== Proteins of silky fowl (black-bone chicken, Gallus gallus) egg yolk ==

Yolks were taken from fresh eggs of Lueyang silky fowl, a Chinese black-bone chicken breed valued in traditional medicine, bought at a local market. Each yolk was washed free of egg white and stripped of its vitelline membrane before protein extraction and tryptic digestion. Most yolk protein comes from vitellogenins and lipoproteins made in the hen's liver and delivered to the oocyte through the blood.

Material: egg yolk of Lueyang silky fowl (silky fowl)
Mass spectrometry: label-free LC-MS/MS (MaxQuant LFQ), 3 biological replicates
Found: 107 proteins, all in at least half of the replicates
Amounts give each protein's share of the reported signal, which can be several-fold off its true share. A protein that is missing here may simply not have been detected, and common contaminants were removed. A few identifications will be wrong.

{"Rank": 1, "Id": "VTG2", "Accession": "F1NFL6", "Description": "Phosvitin", "Amount (%)": 32, "Found in": "3/3"}
{"Rank": 2, "Id": "APOB", "Accession": "F1NV02", "Description": "Apolipoprotein B", "Amount (%)": 26, "Found in": "3/3"}
{"Rank": 3, "Id": "VTG1", "Accession": "A0A1D5NUW2", "Description": "Phosvitin", "Amount (%)": 12, "Found in": "3/3"}
{"Rank": 4, "Id": "VTG3", "Accession": "A0A3Q2U347", "Description": "Phosvitin", "Amount (%)": 5.9, "Found in": "3/3"}
{"Rank": 5, "Id": "ALB", "Accession": "A0A1D5NW68", "Description": "Albumin", "Amount (%)": 5.6, "Found in": "3/3"}
{"Rank": 6, "Id": "TFEW", "Accession": "Q4ADJ7", "Description": "Ovotransferrin", "Amount (%)": 3.4, "Found in": "3/3"}
{"Rank": 7, "Id": "P20763", "Accession": "P20763", "Description": "Ig lambda chain C region", "Amount (%)": 2.2, "Found in": "3/3"}
{"Rank": 8, "Id": "PIT", "Accession": "Q98TD1", "Description": "", "Amount (%)": 1.8, "Found in": "3/3"}
{"Rank": 9, "Id": "LOC107051274", "Accession": "A0A3Q2UAA5", "Description": "Ig-like domain-containing protein", "Amount (%)": 1.6, "Found in": "3/3"}
{"Rank": 10, "Id": "A0A3Q3A2R2", "Accession": "A0A3Q3A2R2", "Description": "Ig-like domain-containing protein", "Amount (%)": 1.4, "Found in": "3/3"}
{"Rank": 11, "Id": "A0A3Q2U8X8", "Accession": "A0A3Q2U8X8", "Description": "Ig-like domain-containing protein", "Amount (%)": 1.1, "Found in": "3/3"}
{"Rank": 12, "Id": "C3", "Accession": "A0A1D5P9F9", "Description": "Uncharacterized protein", "Amount (%)": 0.82, "Found in": "3/3"}
{"Rank": 13, "Id": "A0A3Q2U0N4", "Accession": "A0A3Q2U0N4", "Description": "Ig-like domain-containing protein", "Amount (%)": 0.67, "Found in": "3/3"}
{"Rank": 14, "Id": "SPINK5", "Accession": "P10184", "Description": "Ovoinhibitor", "Amount (%)": 0.36, "Found in": "3/3"}
{"Rank": 15, "Id": "F2", "Accession": "Q91001", "Description": "Prothrombin", "Amount (%)": 0.32, "Found in": "3/3"}
{"Rank": 16, "Id": "A0A290WNG2", "Accession": "A0A290WNG2", "Description": "C4a anaphylatoxin", "Amount (%)": 0.32, "Found in": "3/3"}
{"Rank": 17, "Id": "A2ML4", "Accession": "F1NK40", "Description": "Uncharacterized protein", "Amount (%)": 0.31, "Found in": "3/3"}
{"Rank": 18, "Id": "LOC426220", "Accession": "A0A3Q2UD25", "Description": "Uncharacterized protein", "Amount (%)": 0.26, "Found in": "3/3"}
{"Rank": 19, "Id": "P02659", "Accession": "P02659", "Description": "Apovitellenin-1", "Amount (%)": 0.21, "Found in": "3/3"}
{"Rank": 20, "Id": "A0A3Q2U474", "Accession": "A0A3Q2U474", "Description": "Ig-like domain-containing protein", "Amount (%)": 0.17, "Found in": "3/3"}
{"Rank": 21, "Id": "A0A3Q2U4V6", "Accession": "A0A3Q2U4V6", "Description": "Ig-like domain-containing protein", "Amount (%)": 0.16, "Found in": "3/3"}
{"Rank": 22, "Id": "VTN", "Accession": "O12945", "Description": "Vitronectin", "Amount (%)": 0.15, "Found in": "3/3"}
{"Rank": 23, "Id": "CFH", "Accession": "A0A3Q2TRY3", "Description": "Uncharacterized protein", "Amount (%)": 0.14, "Found in": "3/3"}
{"Rank": 24, "Id": "A2N890", "Accession": "A2N890", "Description": "Ig-like domain-containing protein", "Amount (%)": 0.13, "Found in": "3/3"}
{"Rank": 25, "Id": "APOA1", "Accession": "P08250", "Description": "Apolipoprotein A-I", "Amount (%)": 0.13, "Found in": "3/3"}
{"Rank": 26, "Id": "PLG", "Accession": "F1NWX6", "Description": "Plasminogen", "Amount (%)": 0.13, "Found in": "3/3"}
{"Rank": 27, "Id": "APOH", "Accession": "A0A1D5PNU2", "Description": "Apolipoprotein H", "Amount (%)": 0.12, "Found in": "3/3"}
{"Rank": 28, "Id": "LOC112531842", "Accession": "A0A1L1RWR0", "Description": "Transthyretin", "Amount (%)": 0.12, "Found in": "3/3"}
{"Rank": 29, "Id": "KNG1", "Accession": "A0A1L1RNR4", "Description": "Uncharacterized protein", "Amount (%)": 0.096, "Found in": "3/3"}
{"Rank": 30, "Id": "SERPINB14", "Accession": "P01012", "Description": "Ovalbumin", "Amount (%)": 0.08, "Found in": "3/3"}
{"Rank": 31, "Id": "RBP", "Accession": "P02752", "Description": "Riboflavin-binding protein", "Amount (%)": 0.074, "Found in": "3/3"}
{"Rank": 32, "Id": "FGB", "Accession": "Q02020", "Description": "Fibrinogen beta chain", "Amount (%)": 0.072, "Found in": "3/3"}
{"Rank": 33, "Id": "FGG", "Accession": "O93568", "Description": "Fibrinogen gamma chain", "Amount (%)": 0.068, "Found in": "3/3"}
{"Rank": 34, "Id": "ITIH2", "Accession": "B3VE14", "Description": "Inter-alpha inhibitor heavy chain 2", "Amount (%)": 0.068, "Found in": "3/3"}
{"Rank": 35, "Id": "LOC100858647", "Accession": "A0A3Q2U3V9", "Description": "Uncharacterized protein", "Amount (%)": 0.064, "Found in": "3/3"}
{"Rank": 36, "Id": "A0A3Q3AMX7", "Accession": "A0A3Q3AMX7", "Description": "Ig-like domain-containing protein", "Amount (%)": 0.063, "Found in": "3/3"}
{"Rank": 37, "Id": "A0A3Q2U343", "Accession": "A0A3Q2U343", "Description": "Ig-like domain-containing protein", "Amount (%)": 0.061, "Found in": "3/3"}
{"Rank": 38, "Id": "C8A", "Accession": "F1NJU5", "Description": "Uncharacterized protein", "Amount (%)": 0.058, "Found in": "3/3"}
{"Rank": 39, "Id": "CP", "Accession": "A0A3Q3B296", "Description": "Ceruloplasmin", "Amount (%)": 0.045, "Found in": "3/3"}
{"Rank": 40, "Id": "A0A3Q3B2L3", "Accession": "A0A3Q3B2L3", "Description": "Uncharacterized protein", "Amount (%)": 0.043, "Found in": "3/3"}
{"Rank": 41, "Id": "LYZ", "Accession": "P00698", "Description": "Lysozyme C", "Amount (%)": 0.043, "Found in": "3/3"}
{"Rank": 42, "Id": "A0A3Q2U5M8", "Accession": "A0A3Q2U5M8", "Description": "Ig-like domain-containing protein", "Amount (%)": 0.043, "Found in": "3/3"}
{"Rank": 43, "Id": "CTSEAL", "Accession": "E1C897", "Description": "CathepsinE-A-like protein", "Amount (%)": 0.039, "Found in": "3/3"}
{"Rank": 44, "Id": "RCJMB04_16b3", "Accession": "Q5ZJS7", "Description": "Epididymal secretory protein E1", "Amount (%)": 0.039, "Found in": "3/3"}
{"Rank": 45, "Id": "DMBT1L", "Accession": "U6C3W5", "Description": "Soluble scavenger receptor cysteine-rich domain-containing protein SSC5D", "Amount (%)": 0.037, "Found in": "3/3"}
{"Rank": 46, "Id": "TTR", "Accession": "P27731", "Description": "Transthyretin", "Amount (%)": 0.036, "Found in": "3/3"}
{"Rank": 47, "Id": "F9", "Accession": "Q804X6", "Description": "Coagulation factor IX", "Amount (%)": 0.036, "Found in": "3/3"}
{"Rank": 48, "Id": "A0A3Q2TT43", "Accession": "A0A3Q2TT43", "Description": "Ig-like domain-containing protein", "Amount (%)": 0.034, "Found in": "3/3"}
{"Rank": 49, "Id": "F10", "Accession": "P25155", "Description": "Coagulation factor X", "Amount (%)": 0.031, "Found in": "3/3"}
{"Rank": 50, "Id": "C8B", "Accession": "E1C7C1", "Description": "Complement component 8 subunit beta", "Amount (%)": 0.029, "Found in": "3/3"}
{"Rank": 51, "Id": "C4-2", "Accession": "Q076D6", "Description": "C4a anaphylatoxin", "Amount (%)": 0.029, "Found in": "3/3"}
{"Rank": 52, "Id": "GSN", "Accession": "O93510", "Description": "Gelsolin", "Amount (%)": 0.027, "Found in": "3/3"}
{"Rank": 53, "Id": "Q90WR3", "Accession": "Q90WR3", "Description": "Hemopexin", "Amount (%)": 0.027, "Found in": "3/3"}
{"Rank": 54, "Id": "TCN2", "Accession": "A0A3Q2U8Y5", "Description": "DUF4430 domain-containing protein", "Amount (%)": 0.022, "Found in": "3/3"}
{"Rank": 55, "Id": "F12", "Accession": "E1BZN8", "Description": "Uncharacterized protein", "Amount (%)": 0.02, "Found in": "3/3"}
{"Rank": 56, "Id": "A0A1D5PAQ0", "Accession": "A0A1D5PAQ0", "Description": "Ig-like domain-containing protein", "Amount (%)": 0.019, "Found in": "3/3"}
{"Rank": 57, "Id": "LOC429249", "Accession": "A0A1D5P6F4", "Description": "Uncharacterized protein", "Amount (%)": 0.018, "Found in": "3/3"}
{"Rank": 58, "Id": "AHSG", "Accession": "E1BZE1", "Description": "Uncharacterized protein", "Amount (%)": 0.018, "Found in": "2/3"}
{"Rank": 59, "Id": "A0A3Q2U9M3", "Accession": "A0A3Q2U9M3", "Description": "Ig-like domain-containing protein", "Amount (%)": 0.017, "Found in": "3/3"}
{"Rank": 60, "Id": "C5", "Accession": "A0A1D5PD98", "Description": "Uncharacterized protein", "Amount (%)": 0.016, "Found in": "3/3"}
{"Rank": 61, "Id": "A0A3Q3AKX3", "Accession": "A0A3Q3AKX3", "Description": "Ig-like domain-containing protein", "Amount (%)": 0.016, "Found in": "3/3"}
{"Rank": 62, "Id": "FGA", "Accession": "P14448", "Description": "Fibrinogen alpha chain", "Amount (%)": 0.016, "Found in": "3/3"}
{"Rank": 63, "Id": "F7", "Accession": "Q804X7", "Description": "Coagulation factor VII", "Amount (%)": 0.015, "Found in": "3/3"}
{"Rank": 64, "Id": "VNN1", "Accession": "A0A1D5PEU7", "Description": "CN hydrolase domain-containing protein", "Amount (%)": 0.014, "Found in": "3/3"}
{"Rank": 65, "Id": "P01005", "Accession": "P01005", "Description": "Ovomucoid", "Amount (%)": 0.013, "Found in": "3/3"}
{"Rank": 66, "Id": "A0A3Q2TXP7", "Accession": "A0A3Q2TXP7", "Description": "Ig-like domain-containing protein", "Amount (%)": 0.012, "Found in": "3/3"}
{"Rank": 67, "Id": "A0A3Q2UFU8", "Accession": "A0A3Q2UFU8", "Description": "Ig-like domain-containing protein", "Amount (%)": 0.012, "Found in": "3/3"}
{"Rank": 68, "Id": "VTDB", "Accession": "Q9W6F5", "Description": "Gc-globulin", "Amount (%)": 0.012, "Found in": "2/3"}
{"Rank": 69, "Id": "GPIHBP1", "Accession": "A0A1L1RYU0", "Description": "UPAR/Ly6 domain-containing protein", "Amount (%)": 0.01, "Found in": "3/3"}
{"Rank": 70, "Id": "A0A3Q2UDA5", "Accession": "A0A3Q2UDA5", "Description": "Ig-like domain-containing protein", "Amount (%)": 0.0096, "Found in": "3/3"}
{"Rank": 71, "Id": "SPIA1", "Accession": "E1C7T1", "Description": "SERPIN domain-containing protein", "Amount (%)": 0.0096, "Found in": "3/3"}
{"Rank": 72, "Id": "SERPINB14B", "Accession": "P01014", "Description": "Ovalbumin-related protein Y", "Amount (%)": 0.0096, "Found in": "3/3"}
{"Rank": 73, "Id": "FN1", "Accession": "P11722", "Description": "Fibronectin", "Amount (%)": 0.0094, "Found in": "3/3"}
{"Rank": 74, "Id": "C7", "Accession": "F1DQG4", "Description": "Complement component 7", "Amount (%)": 0.0081, "Found in": "2/3"}
{"Rank": 75, "Id": "A0A3Q2U1A2", "Accession": "A0A3Q2U1A2", "Description": "Ig-like domain-containing protein", "Amount (%)": 0.0077, "Found in": "3/3"}
{"Rank": 76, "Id": "A0A3Q3AV59", "Accession": "A0A3Q3AV59", "Description": "Ig-like domain-containing protein", "Amount (%)": 0.0076, "Found in": "3/3"}
{"Rank": 77, "Id": "CPN1", "Accession": "E1C7M0", "Description": "Uncharacterized protein", "Amount (%)": 0.0061, "Found in": "3/3"}
{"Rank": 78, "Id": "ATRN", "Accession": "A0A3Q2UQ06", "Description": "Uncharacterized protein", "Amount (%)": 0.0058, "Found in": "3/3"}
{"Rank": 79, "Id": "FETUB", "Accession": "F1NHT5", "Description": "Apo AI promoter B-region binding protein", "Amount (%)": 0.0057, "Found in": "2/3"}
{"Rank": 80, "Id": "TFRC", "Accession": "Q90997", "Description": "Transferrin receptor protein 1", "Amount (%)": 0.0048, "Found in": "2/3"}
{"Rank": 81, "Id": "A0A3Q2U8K0", "Accession": "A0A3Q2U8K0", "Description": "Uncharacterized protein", "Amount (%)": 0.0043, "Found in": "2/3"}
{"Rank": 82, "Id": "A0A3Q3AGK3", "Accession": "A0A3Q3AGK3", "Description": "Ig-like domain-containing protein", "Amount (%)": 0.0042, "Found in": "2/3"}
{"Rank": 83, "Id": "ogchi", "Accession": "Q8JIG5", "Description": "Alpha-1-acid glycoprotein", "Amount (%)": 0.0038, "Found in": "3/3"}
{"Rank": 84, "Id": "RPS27A/UBB", "Accession": "P79781", "Description": "Ubiquitin-ribosomal protein eS31 fusion protein", "Amount (%)": 0.0036, "Found in": "3/3"}
{"Rank": 85, "Id": "HSPD1", "Accession": "Q5ZL72", "Description": "60 kDa heat shock protein, mitochondrial", "Amount (%)": 0.0035, "Found in": "2/3"}
{"Rank": 86, "Id": "antithrombin/", "Accession": "Q91422", "Description": "Antithrombin-III", "Amount (%)": 0.0034, "Found in": "3/3"}
{"Rank": 87, "Id": "AMBP", "Accession": "A0A1D5PU00", "Description": "Alpha-1-microglobulin", "Amount (%)": 0.0031, "Found in": "3/3"}
{"Rank": 88, "Id": "YWHAE", "Accession": "Q5ZMT0", "Description": "14-3-3 protein epsilon", "Amount (%)": 0.0026, "Found in": "2/3"}
{"Rank": 89, "Id": "A0A3Q2U7L8", "Accession": "A0A3Q2U7L8", "Description": "Ig-like domain-containing protein", "Amount (%)": 0.0026, "Found in": "3/3"}
{"Rank": 90, "Id": "PROC", "Accession": "Q804X5", "Description": "Anticoagulant protein C", "Amount (%)": 0.0025, "Found in": "2/3"}
{"Rank": 91, "Id": "A0A3Q2TYH6", "Accession": "A0A3Q2TYH6", "Description": "Ig-like domain-containing protein", "Amount (%)": 0.0025, "Found in": "2/3"}
{"Rank": 92, "Id": "SERPINB14C", "Accession": "P01013", "Description": "Ovalbumin-related protein X", "Amount (%)": 0.0024, "Found in": "2/3"}
{"Rank": 93, "Id": "TUBA1A", "Accession": "P02552", "Description": "Tubulin alpha-1A chain", "Amount (%)": 0.0022, "Found in": "3/3"}
{"Rank": 94, "Id": "P01875", "Accession": "P01875", "Description": "Ig mu chain C region", "Amount (%)": 0.0021, "Found in": "2/3"}
{"Rank": 95, "Id": "FBLN1", "Accession": "O73775", "Description": "Fibulin-1", "Amount (%)": 0.0021, "Found in": "2/3"}
{"Rank": 96, "Id": "A0A3Q2U5V5", "Accession": "A0A3Q2U5V5", "Description": "Ig-like domain-containing protein", "Amount (%)": 0.0018, "Found in": "2/3"}
{"Rank": 97, "Id": "SPIA4", "Accession": "A0A160F7C1", "Description": "SERPIN domain-containing protein", "Amount (%)": 0.0016, "Found in": "2/3"}
{"Rank": 98, "Id": "ACTB/ACTG2/ACTA1/…", "Accession": "P60706", "Description": "Actin, cytoplasmic 1", "Amount (%)": 0.0013, "Found in": "3/3"}
{"Rank": 99, "Id": "GPLD1", "Accession": "A0A1D5PHH6", "Description": "Glycosyl-phosphatidylinositol-specific phospholipase D", "Amount (%)": 0.0013, "Found in": "3/3"}
{"Rank": 100, "Id": "GLUD1", "Accession": "P00368", "Description": "Glutamate dehydrogenase 1, mitochondrial", "Amount (%)": 0.0012, "Found in": "3/3"}
{"Rank": 101, "Id": "USP9Y", "Accession": "E1BWJ5", "Description": "Ubiquitinyl hydrolase 1", "Amount (%)": 0.0011, "Found in": "2/3"}
{"Rank": 102, "Id": "GNS", "Accession": "F1NI04", "Description": "N-acetylglucosamine-6-sulfatase", "Amount (%)": 0.001, "Found in": "2/3"}
{"Rank": 103, "Id": "CPB2", "Accession": "F1NXB6", "Description": "Peptidase_M14 domain-containing protein", "Amount (%)": 0.00098, "Found in": "2/3"}
{"Rank": 104, "Id": "PDHA2", "Accession": "Q5F426", "Description": "Pyruvate dehydrogenase E1 component subunit alpha", "Amount (%)": 0.0009, "Found in": "2/3"}
{"Rank": 105, "Id": "PROS1", "Accession": "A0A3Q2U504", "Description": "Vitamin K-dependent protein S", "Amount (%)": 0.00074, "Found in": "2/3"}
{"Rank": 106, "Id": "EEF1A", "Accession": "Q90835", "Description": "Elongation factor 1-alpha 1", "Amount (%)": 0.00033, "Found in": "2/3"}
{"Rank": 107, "Id": "YWHAZ", "Accession": "Q5ZKC9", "Description": "14-3-3 protein zeta", "Amount (%)": 0.00031, "Found in": "2/3"}

Vitellogenin-derived chains (listed as phosvitin) and apolipoprotein B dominate, followed by albumin, ovotransferrin and immunoglobulin chains transferred from the hen's blood. Many plasma proteins involved in clotting and complement are also detected, among them prothrombin, plasminogen, coagulation factors IX and X, complement C3 and ceruloplasmin, reflecting the serum origin of much of the yolk's minor protein content. The eggs came from a market, so the hens' age, diet and laying stage are unknown.